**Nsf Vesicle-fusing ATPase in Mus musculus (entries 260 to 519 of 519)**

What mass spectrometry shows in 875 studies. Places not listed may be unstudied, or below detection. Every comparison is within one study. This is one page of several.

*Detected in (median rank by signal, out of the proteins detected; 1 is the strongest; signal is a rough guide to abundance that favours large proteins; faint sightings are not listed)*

* colon | #980 of 3400 (11 studies, middle half 770 to 1200)
* testis | #1200 of 5200 (9 studies, middle half 940 to 1300)
* CT26 cells | #770 of 2100 (1 study)
* forepaw | #990 of 3500 (1 study)
* aortic root | #830 of 2400 (1 study)
* Hoxb8-derived neutrophils | #1100 of 3900 (1 study)
* colonic mucus | #660 of 1500 (1 study)
* embryonic cerebral cortex | #1400 of 6200 (2 studies, 800 to 1900)
* kidney cortex | #730 of 1800 (1 study)
* liver-recruited macrophages | #1200 of 4600 (1 study)
* neural stem cells | #1100 of 3600 (4 studies, 880 to 1600)
* lymph node fibroblastic reticular cells | #930 of 2800 (1 study)
* primary myoblasts | #1300 of 5000 (2 studies, 1200 to 1300)
* retinal progenitor cells | #1200 of 4700 (1 study)
* kidney (Mus musculus with Mouse kidney parvovirus) | #830 of 2100 (1 study)
* round spermatids | #1400 of 6100 (2 studies, 1100 to 1800)
* skin | #960 of 2700 (3 studies, 950 to 1200)
* blood myeloid cells | #1400 of 6000 (1 study)
* muscle satellite cells | #980 of 2700 (1 study)
* granulosa cells | #1100 of 3200 (1 study)
* pancreatic cancer cells | #1600 of 7100 (1 study)
* hepatocytes | #1400 of 4900 (4 studies, 990 to 1900)
* mammary tumor cells | #1000 of 2700 (1 study)
* kidney medullary cells | #1300 of 4200 (1 study)
* left ventricle | #1400 of 4800 (5 studies, 1000 to 1800)
* subcutaneous adipose tissue | #1600 of 6200 (2 studies, 1100 to 2100)
* brown adipose tissue | #1300 of 4300 (11 studies, middle half 1000 to 1500)
* EpH4 cells | #840 of 1800 (1 study)
* splenic CD4+ T cells | #830 of 1700 (1 study)
* right ventricle | #1400 of 4800 (4 studies, 1100 to 1700)
* bone marrow-derived macrophages (Mus musculus with Mycobacterium avium) | #940 of 2100 (1 study)
* MEF cells | #1500 of 5100 (1 study)
* cecum | #1300 of 4200 (1 study)
* aortic arch | #840 of 1700 (1 study)
* lineage-negative bone marrow cells | #1300 of 4000 (1 study)
* liver | #1500 of 4900 (78 studies, middle half 1100 to 1800)
* tendon | #1200 of 3000 (2 studies)
* NCU10K cells | #1300 of 3600 (1 study)
* skeletal muscle | #1300 of 3600 (13 studies, middle half 960 to 1500)
* type II pneumocytes | #890 of 1600 (1 study)
* rectus femoris muscle | #1200 of 2700 (1 study)
* soleus muscle | #1500 of 4500 (6 studies, 1400 to 1800)
* pre-B cells | #1200 of 3000 (2 studies)
* visceral adipose tissue | #1800 of 6300 (2 studies, 1100 to 2500)
* lens | #1200 of 3100 (2 studies, 1200 to 1300)
* tibialis anterior muscle | #1100 of 2500 (2 studies, 1100 to 1200)
* calvarial osteoblasts | #1600 of 4800 (1 study)
* gastrocnemius muscle | #1400 of 3800 (4 studies, 1200 to 1800)
* saliva | #1200 of 2700 (1 study)
* heart | #1500 of 4000 (28 studies, middle half 990 to 1700)
* back skin | #1400 of 3600 (1 study)
* intestinal crypts | #1500 of 3800 (2 studies, 1300 to 1600)
* activated T cells | #1100 of 2300 (1 study)
* MPC3 cells | #1200 of 2500 (1 study)
* small cell lung cancer cells | #1900 of 5700 (1 study)
* C2C12 myotubes | #1500 of 3700 (4 studies, 1100 to 1800)
* muscle-tendon junction | #1400 of 3400 (1 study)
* RIL-175 cells | #1100 of 1900 (1 study)
* muscle stem cells | #1900 of 5900 (2 studies, 1700 to 2200)
* Hoxb8 progenitor cells | #1800 of 4800 (1 study)
* prostate | #1500 of 3100 (2 studies, 1400 to 1500)
* colon enterocytes | #1000 of 1500 (1 study)
* Hoxb8-FL cells | #1300 of 2600 (1 study)
* 3T3-L1 adipocytes | #1500 of 3000 (1 study)
* colon absorptive progenitor cells | #1100 of 1600 (1 study)
* lung tumor-derived cells | #1200 of 1800 (1 study)
* superior mesenteric artery | #1400 of 2400 (1 study)
* fetal liver HSPCs | #1700 of 3800 (1 study)
* Pfa1 embryonic fibroblasts | #1200 of 1900 (1 study)
* triceps brachii muscle | #1300 of 2000 (1 study)
* blood plasma | #1400 of 2400 (1 study)
* primary hepatocytes | #2200 of 4900 (2 studies, 2000 to 2300)
* lung adenocarcinoma cells | #2400 of 5500 (1 study)
* quadriceps muscle | #1900 of 3100 (3 studies, 940 to 2000)
* heart infarct border zone | #2000 of 2900 (1 study)

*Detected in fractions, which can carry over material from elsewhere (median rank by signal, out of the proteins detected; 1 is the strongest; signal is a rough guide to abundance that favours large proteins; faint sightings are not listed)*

* hippocampus, FACS-sorted mossy fiber synaptosomes | #6 of 2400 (1 study)
* hippocampus, P2 membrane fraction | #15 of 2900 (1 study)
* brain, synaptoneurosomes | #20 of 4300 (1 study)
* cerebral cortex, synaptoneurosomes | #30 of 5500 (2 studies, 28 to 31)
* brain, synaptosomes | #18 of 1800 (1 study)
* hippocampus, synaptosomes | #28 of 3900 (6 studies, 12 to 100)
* cerebral cortex, synaptosomes | #36 of 6400 (2 studies, 19 to 53)
* forebrain, integral membranes | #20 of 1900 (1 study)
* brain, synaptic vesicles | #27 of 3100 (1 study)
* brain, membranes | #36 of 3900 (3 studies, 28 to 67)
* hippocampus, autophagic vesicles | #25 of 1800 (1 study)
* retina, membranes | #30 of 2600 (2 studies, 18 to 43)
* hippocampus, cytosol | #56 of 7800 (1 study)
* striatum, synaptosomes | #45 of 4300 (2 studies, 34 to 56)
* striatum synaptosomes, synaptosomes | #37 of 2500 (1 study)
* cerebral cortex, cytosol | #67 of 8200 (1 study)
* hippocampus, synaptic membranes | #40 of 2900 (1 study)
* synaptosomes | #36 of 2300 (2 studies, 31 to 41)
* striatum, crude synaptosomes | #22 of 830 (1 study)
* hippocampus, plaque penumbra 1 | #15 of 360 (1 study)
* inferior colliculus, synaptosome-enriched P2 fraction | #55 of 4700 (1 study)
* spinal cord, insoluble fraction | #50 of 3800 (1 study)
* retina photoreceptor segments, photoreceptor segments | #46 of 3000 (1 study)
* hippocampus, plaque penumbra 2 | #18 of 440 (1 study)
* brain, amyloid plaques | #22 of 610 (1 study)
* retina outer nuclear layer, outer nuclear layer | #54 of 3200 (1 study)
* hippocampus, senile plaques | #16 of 250 (1 study)
* cerebral cortex, synaptic membranes | #34 of 1100 (1 study)
* brain, mitochondria | #56 of 2400 (3 studies, 53 to 180)
* striatum, synaptic membranes | #69 of 2700 (2 studies, 54 to 84)
* cerebral cortex, synaptic fraction | #58 of 1700 (1 study)
* prefrontal cortex, synaptic membranes | #81 of 3100 (1 study)
* cerebellum, synaptic membranes | #84 of 3000 (1 study)
* brain, extracellular vesicles | #55 of 1300 (5 studies, 25 to 160)
* brain and spinal cord, myelin | #110 of 4400 (1 study)
* striatum, extracellular vesicles | #52 of 790 (1 study)
* mesothelial cells, cytosol | #120 of 4200 (1 study)
* mesothelial cells, membranes | #150 of 6000 (1 study)
* hippocampus, soluble fraction | #80 of 1500 (1 study)
* brain, nucleus | #120 of 3100 (1 study)
* macrophages, ribosomes | #83 of 1400 (1 study)
* cortical neuron neurites, neurites | #150 of 4500 (1 study)
* brain, pericentric heterochromatin | #140 of 2800 (1 study)
* cortical neuron soma, soma | #200 of 5800 (1 study)
* cerebellar neurons, axons | #94 of 1100 (1 study)
* cortical neurons, membranes | #130 of 1900 (1 study)
* striatum, synaptic mitochondria | #110 of 1000 (1 study)
* cortical neurons, axons | #140 of 1100 (1 study)
* brain, myelin | #110 of 640 (5 studies, 78 to 120)
* blood plasma, extracellular vesicles | #170 of 1500 (1 study)
* primary myoblasts, cytoplasm | #270 of 3800 (1 study)
* testis, 80S ribosomes | #170 of 1400 (1 study)
* bone marrow, membranes | #430 of 8500 (1 study)
* brown adipose tissue, mitochondria | #310 of 4300 (1 study)
* gastrocnemius muscle, soluble fraction | #320 of 4300 (1 study)
* M1 myeloid leukemia cells, cell surface | #140 of 800 (1 study)
* hepatic stellate cells, membranes | #350 of 3900 (1 study)
* embryonic fibroblasts, membranes | #360 of 3700 (1 study)
* splenic dendritic cells, plasma membrane | #230 of 1400 (1 study)
* brain, peptide fraction (molecular weight cut-off filtrate) | #160 of 630 (1 study)
* splenic dendritic cells, intracellular compartment | #250 of 1500 (1 study)
* spleen, integral membranes | #320 of 2200 (1 study)
* dermal microvascular endothelial cells, extracellular vesicles | #400 of 3300 (1 study)
* J774 macrophages, light membranes | #390 of 3100 (1 study)
* RAW264.7 cells, phagosomes | #370 of 2800 (1 study)
* bone marrow-derived dendritic cells, phagosomes | #340 of 2300 (1 study)
* heart, membranes | #530 of 4900 (1 study)
* brain microvessels, microvascular fragments | #730 of 9100 (1 study)
* TKE2 cells, extracellular vesicles | #270 of 1200 (1 study)
* lung, integral membranes | #370 of 2200 (1 study)
* bone marrow-derived macrophages, phagosomes | #380 of 2100 (1 study)
* small intestinal epithelial cells, membranes | #670 of 6400 (1 study)
* MH-S cells, extracellular vesicles | #560 of 4300 (1 study)
* GT1-7 cells, light organelle pellet | #510 of 3500 (1 study)
* gonadal white adipocytes, culture medium | #740 of 6900 (1 study)
* GT1-7 cells, mitochondria | #570 of 3400 (1 study)
* heart left ventricle, soluble fraction | #620 of 3800 (1 study)
* lung, extracellular vesicles | #610 of 3600 (1 study)
* intestinal organoids, mitochondria | #530 of 2700 (1 study)
* kidney, extracted fraction | #510 of 2300 (1 study)
* lung, nuclear extract | #920 of 7400 (1 study)
* brain endothelial cells, extracellular vesicles | #760 of 4900 (1 study)
* frontal cortex, synaptosomes | #620 of 3000 (1 study)
* stem cells, chromatin | #750 of 4300 (1 study)
* embryonic stem cells, nuclear extract | #660 of 3200 (2 studies, 470 to 850)
* embryonic stem cells, cytosol | #680 of 3300 (1 study)
* embryonic fibroblasts, chromatin gradient fraction 2 | #530 of 1900 (1 study)
* kidney, integral membranes | #500 of 1700 (1 study)
* C2C12 cells, cytoplasm | #1000 of 6900 (1 study)
* urinary bladder, integral membranes | #540 of 1800 (1 study)
* liver, cytoplasm | #1100 of 6600 (1 study)
* T-cell blasts, T-cell immunological synaptosomes | #790 of 3300 (1 study)
* bone marrow neutrophils, neutrophil extracellular traps | #960 of 4600 (1 study)
* E0771 LM2 cells, plasma membrane | #820 of 3300 (1 study)
* pancreas, soluble fraction | #940 of 4000 (1 study)
* embryonic stem cells, nucleus | #1100 of 5400 (2 studies, 840 to 1400)
* epiblast stem cells, chromatin | #980 of 4000 (1 study)
* early differentiated embryonic stem cells, chromatin | #1000 of 4200 (1 study)
* kidney, nuclear extract | #1300 of 7200 (1 study)
* hepatic stellate cells, cytosol | #920 of 3100 (1 study)
* bone marrow, cytoplasm | #1500 of 7300 (1 study)
* pluripotent stem cells, chromatin | #1300 of 5600 (1 study)
* bone marrow neutrophils, neutrophil extracellular traps (Mus musculus with SFTS virus) | #1200 of 4200 (1 study)
* liver, nuclear extract | #1600 of 6500 (1 study)
* small intestinal epithelial cells, cytosol | #1400 of 4900 (1 study)
* embryonic stem cells, chromatin | #1600 of 6100 (2 studies, 970 to 2300)

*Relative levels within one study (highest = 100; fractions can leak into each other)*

* metaphase II oocytes 100, 8-cell embryo 99, 4-cell embryo 97, 1-cell embryo 95, down to blastocyst 37
* telencephalon 100, cerebellum 70, lung 41, heart 33, down to liver 27
* brain 100, kidney 13, liver 11
* lung 100, spleen 76, thymus 71, kidney 33
* late 2-cell embryo 100, 4-cell embryo 94, MII oocytes 94, 8-cell embryo 92, down to blastocyst 34
* brain 100, kidney 14, liver 13
* brain 100, spleen 9, lung 8, bone marrow 7, down to heart 3
* dorsal spinal cord 100, sciatic nerve 36, dorsal root ganglion 26, paw skin 7
* fractions of 4T1 cells: large extracellular vesicles 100, blebbisomes 71, small extracellular vesicles 67, 2800 g pellet 34, down to motile vesicles 19

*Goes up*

* 4 weeks vs 1 week of age — brain of C57BL/6J mice — 3.3× (n=9)
* 2iL to serum/LIF for 1 day vs 2iL — mouse E14Tg2a embryonic stem cells — 1.5× (n=3)
* PD0325901 only (CHIR99021 withdrawn) for 3 days vs 2iL — mouse E14Tg2a embryonic stem cells — 1.5× (n=3)
* 2i + LIF medium vs serum + LIF medium — 46C mouse embryonic stem cells — 1.7× (n=2)
* 8 weeks high-fat diet vs 8 weeks regular chow — epididymal visceral white adipose tissue of mice — 3.1× (n=5)
* 4 weeks high-fat diet then 4 weeks chow vs 8 weeks regular chow — epididymal visceral white adipose tissue of mice — 4× (n=5)
* medium from Atg7 knockout adipocytes vs medium from wild type adipocytes, both on high-fat diet — medium conditioned for 24 h by gonadal white adipose tissue adipocytes from high-fat-diet-fed mice — 1.8× (n=4)
* day 4 neutrophils vs day 0 progenitors, control cells — neutrophils differentiated from mouse Hoxb8 cells for 4 days vs mouse Hoxb8 cell-derived progenitors, before differentiation — 2.3× (n=3)
* Foxn1 overexpression vs GFP control, both in normoxia — cultured mouse keratinocytes co-cultured with dermal fibroblasts — 1.5×
* Foxn1 overexpression vs GFP control, both in hypoxia — cultured mouse keratinocytes co-cultured with dermal fibroblasts — 1.6×
* hepatocyte-specific Atg7 knockout vs control — cytoplasmic fraction of livers from 3-month-old C57BL/6 mice — 1.6×
* P0 vs E17 — neocortex lysate of CD-1 mice — 1.7× (n=3)
* E17 vs E15.5 — polysome fraction from neocortex of CD-1 mice — 1.9× (n=3)
* valinomycin vs vehicle — mouse NIH-3T3 fibroblasts — 1.5× (n=3)
* postnatal day 5 vs day 2 — oocytes isolated from mouse ovaries — 2.7× (n=6)
* postnatal day 15 vs day 10 — oocytes isolated from mouse ovaries — 2.8× (n=6)
* beta-cell Atg7 knockout vs littermate control — islets of Langerhans from young adult mice — 1.4× (n=3)
* 24 h 2D culture of primary hepatocytes vs whole liver — primary hepatocytes isolated from liver of adult male C57BL/6NTac mice and 2D-cultured vs liver of adult male C57BL/6NTac mice — 2.8× (n=8)

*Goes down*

* LPS + IL-4 stimulation vs naive — primary B cells from mouse lymph nodes, activated in culture — 1.7× (n=3)
* LPS and IL-4 (24 h) vs naive — CD19+ B cells sorted from lymph nodes of adult C57BL/6 mice — 1.6× (n=3)
* anti-CD40 + IL-4 (40 h) vs naive — B cells purified from lymph nodes of adult C57BL/6 mice — 2.6× (n=3)
* anti-IgM + anti-CD40 (40 h) vs naive — B cells purified from lymph nodes of adult C57BL/6 mice — 1.9× (n=3)
* anti-IgM + anti-CD40 + IL-4 (40 h) vs naive — B cells purified from lymph nodes of adult C57BL/6 mice — 2.9× (n=3)
* anti-IgM + IL-4 (40 h) vs naive — B cells purified from lymph nodes of adult C57BL/6 mice — 2.9× (n=3)
* blastocyst vs full-grown oocyte — blastocysts from C57BL/6J female x PWK/PhJ male mice, cultured in vitro from 8-cell embryos vs full-grown oocytes of C57BL/6J female mice — 4.6× (n=2)
* adenine-induced chronic kidney disease vs control diet, both vehicle-treated — blood serum of adult male C57BL/6JCrl mice — 1.9× (n=5)
* leukemia with homozygous mutant IL7R vs control pro/pre-B cells — sorted CD45-intermediate B220-intermediate IgM-negative pro- and pre-B cell precursors from bone marrow of mice — 1.7× (n=3)
* CD3/CD28 stimulation for 48 h vs not stimulated, Foxk1 knockout — CD8+ T cells from wild-type mice — 1.8× (n=4)
* neonatal vs normal-hearing adult — cochleae of male BALB/c mice vs cochleae of adult male BALB/c mice — 2.5× (n=3)
* epiblast-like cells (48 h differentiation) vs naive embryonic stem cells, both wild type — epiblast-like cells differentiated for 48 h from mouse J1 embryonic stem cells vs naive mouse J1 embryonic stem cells cultured in 2i/LIF — 1.6× (n=3)
* 72 h vs 0 h — mouse embryonic stem cell-derived gastruloids — 1.6× (n=3)
* high-fat diet-induced obesity vs chow-fed control — inguinal white adipose tissue of adult male C57BL/6J mice — 1.8× (n=5)
* MARCH1 overexpression vs control vector — cell-surface proteins captured from mouse M1 myeloid leukemia cells — 1.8× (n=5)
* 4F mini-oocytes (day 21) vs in vivo fully grown oocytes — oocyte-like cells (mini-oocytes) induced in culture from mouse embryonic stem cells vs fully grown oocytes collected from ovaries of mice — 1.9× (n=3)
* 8F mini-oocytes (day 21) vs in vivo fully grown oocytes — oocyte-like cells (mini-oocytes) induced in culture from mouse embryonic stem cells vs fully grown oocytes collected from ovaries of mice — 2× (n=3)
* monocytic MDSC vs TAM — purified monocytic myeloid-derived suppressor cells differentiated ex vivo from bone marrow of C57BL/6 mice vs ex vivo differentiated bone marrow-derived myeloid cells of C57BL/6 mice cultured in B16F0-MCSF conditioned medium — 2.2× (n=3)
* Stat3 S727 mutant vs wild type — in vitro differentiated Th17 T cells from mouse — 1.8× (n=4)

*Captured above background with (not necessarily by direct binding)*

* alpha-adducin pull-down vs control IgG — co-immunoprecipitates from cultured mouse hippocampal neurons (DIV 20) — quantified only in adducin bait (n=2)
* DBT antibody IP vs IgG IP, wild-type mice — anti-DBT immunoprecipitates from heart lysates of mice — quantified only in DBT IP WT (n=3)
* PSD95-FLAG pull-down vs no-FLAG control — anti-FLAG pull-downs from hippocampus of P150 mice — 4.4× (n=3)
* Advillin-Cre TurboID vs Cre-negative control, both given biotin water — streptavidin pull-downs from plantar paw skin of adult mice fed biotin water — 4.4× (n=9)
* wild-type Cplx4 peptide pull-down vs SNARE-binding-deficient mutant Cplx4 peptide pull-down — Cplx4 peptide affinity purifications from detergent extracts of adult mouse retina — 2.1× (n=6, technical repeats)

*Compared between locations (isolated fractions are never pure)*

* MoVes vs small EVs — extracellular vesicles from mouse 4T1 breast cancer cells — 3× lower (n=3)
* MoVes vs large EVs — extracellular vesicles from mouse 4T1 breast cancer cells — 5.8× lower (n=3)
* MDVs vs parental mitochondria, PINK1 wild-type — Mus musculus brain — 4.7× lower (n=3)
* MDVs vs parental mitochondria, PINK1 knockout — Mus musculus brain — 5.8× lower (n=3)
* brain capillary fraction vs whole brain lysate — Mus musculus — 4.5× lower (n=4)
* isolated brain endothelial cells vs full brain tissue — Mus musculus — 9× lower (n=4)
* cerebellum vs hippocampus, males — Mus musculus synaptic membranes — 1.5× lower (n=4)
* cerebellum vs frontal cortex — Mus musculus — 1.6× lower (n=8)
* dorsal spinal cord vs dorsal root ganglia — Mus musculus — 3.7× higher (n=6)
* kidney vs brain — Mus musculus — 8× lower (n=2)
* kidney vs brain — Mus musculus — 7.1× lower (n=2)
* kidney vs liver, ZT10 — Mus musculus nuclear extract — 1.7× higher (n=3)
* liver vs brain — Mus musculus — 9.1× lower (n=2)
* liver vs brain — Mus musculus — 8× lower (n=2)
* lung vs kidney — Mus musculus — 2.7× higher (n=3)
* lung vs liver — Mus musculus membranes — 29× higher (n=3)
* lung vs liver, ZT7 — Mus musculus nuclear extract — 1.7× higher (n=3)
* lung vs liver, ZT10 — Mus musculus nuclear extract — 1.8× higher (n=3)
* mesangial cells vs endothelial cells — Mus musculus — 1.5× lower (n=5)
* telencephalon vs cerebellum — Mus musculus — 1.4× higher (n=4)

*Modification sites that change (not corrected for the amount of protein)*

* S298 phosphorylation (P46460): pilocarpine-induced status epilepticus vs mock treatment, both 4 h after, diazepam given to both — hippocampus of adult male C57BL/6N mice — 1.3× higher (n=4)
* S298 phosphorylation (P46460): pilocarpine-induced status epilepticus vs mock treatment, both 24 h after, diazepam given to both — hippocampus of adult male C57BL/6N mice — 1.6× higher (n=4)
* S343 phosphorylation (P46460): TrkC D240A;D242A knock-in vs wild type — cortex of 4-6 week-old mice — 2.5× lower (n=4)
* S343 phosphorylation (P46460): human ULK1 re-expression vs vector control, both starved in HBSS — ULK1/ULK2 double knockout mouse embryonic fibroblasts — 4× higher (n=5)
* S343 phosphorylation (P46460): wild-type ULK1 vs kinase-dead ULK1 — mouse embryonic fibroblast lysate immobilized on beads, on-bead in vitro kinase assay — 9.5× higher (n=3)
* S437 phosphorylation (P46460): pilocarpine-induced status epilepticus vs mock treatment, both 24 h after, diazepam given to both — hippocampus of adult male C57BL/6N mice — 2.1× higher (n=4)
* S472 phosphorylation (P46460): JAK2 V617F vs wild-type JAK2, both untreated — mouse Ba/F3 pro-B cells expressing JAK2 — 2.4× lower (n=4)
* S547 phosphorylation (P46460): pilocarpine-induced status epilepticus vs mock treatment, both 24 h after, diazepam given to both — hippocampus of adult male C57BL/6N mice — 2.2× higher (n=4)